# pepd Xaa-Pro dipeptidase, Danio rerio [Q7SXT5]

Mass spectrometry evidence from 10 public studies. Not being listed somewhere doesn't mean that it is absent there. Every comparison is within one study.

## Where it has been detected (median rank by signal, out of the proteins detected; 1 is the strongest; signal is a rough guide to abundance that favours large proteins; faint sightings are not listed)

• gastrointestinal tract  no. 67 of 1700 (1 study)
• gut  no. 190 of 480 (1 study)
• larva  no. 1300 of 6000 (1 study)
• PAC2 cells  no. 1400 of 6400 (1 study)
• testis  no. 630 of 1100 (1 study)
• sperm  no. 1300 of 4700 (1 study)
• larval trunk  no. 1500 of 5700 (1 study)
• atrium  no. 1500 of 5300 (1 study)
• ventricle  no. 1600 of 5000 (1 study)
• liver  no. 1300 of 3000 (2 studies, 460 to 2100)
• eye  no. 1800 of 2700 (1 study)